## Mus musculus Ig heavy chain V region 102 (P01750)

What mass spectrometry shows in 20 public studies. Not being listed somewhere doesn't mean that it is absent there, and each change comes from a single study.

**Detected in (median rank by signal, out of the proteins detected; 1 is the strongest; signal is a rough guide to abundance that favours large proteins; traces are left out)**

- ascites | rank 140 of 1500 (2 studies, 130 to 150)
- blood plasma | rank 180 of 420 (9 studies, middle half 170 to 240)
- blood plasma (Mus musculus with Candida albicans) | rank 160 of 300 (1 study)
- cecal contents (microbial community with Mus musculus) | rank 820 of 1800 (1 study)
- visceral adipose tissue | rank 2200 of 8700 (1 study)
- subcutaneous adipose tissue | rank 2800 of 8700 (1 study)
- cecum | rank 2600 of 4200 (1 study)
- ovary | rank 3700 of 5900 (1 study)
- colon | rank 6000 of 8800 (1 study)

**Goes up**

- serum of adult male DBA/2 mice | malaria-associated ARDS at 7 days post-infection vs uninfected control | 3.7x (n=4)
- serum of adult male DBA/2 mice | malaria-associated ARDS at 9 days post-infection vs uninfected control | 17x (n=4)
- TCA/acetone-precipitated serum of adult male DBA/2 mice | malaria-associated ARDS at 7 days post-infection vs uninfected control | 8.8x (n=4)
- TCA/acetone-precipitated serum of adult male DBA/2 mice | malaria-associated ARDS at 9 days post-infection vs uninfected control | 63x (n=4)
- liver of mice | high-fat diet vs normal chow diet | 1.5x (n=8)

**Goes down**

- primary B cells from mouse lymph nodes, activated in culture | LPS + IL-4 stimulation vs naive | 3x (n=3)
- primary B cells from mouse lymph nodes | activated vs naive | 37x (n=3)
- B cells purified from lymph nodes of adult C57BL/6 mice | anti-IgM (40 h) vs naive | 1.9x (n=3)
- B cells purified from lymph nodes of adult C57BL/6 mice | anti-IgM + anti-CD40 (40 h) vs naive | 2.2x (n=3)
- B cells purified from lymph nodes of adult C57BL/6 mice | anti-IgM + anti-CD40 + IL-4 (40 h) vs naive | 2.8x (n=3)
- B cells purified from lymph nodes of adult C57BL/6 mice | anti-IgM + IL-4 (40 h) vs naive | 2.3x (n=3)
- kidney of adult male C57BL/6 mice | sepsis-associated acute kidney injury vs sepsis without kidney injury, both 24 h after LPS | 4.1x (n=6)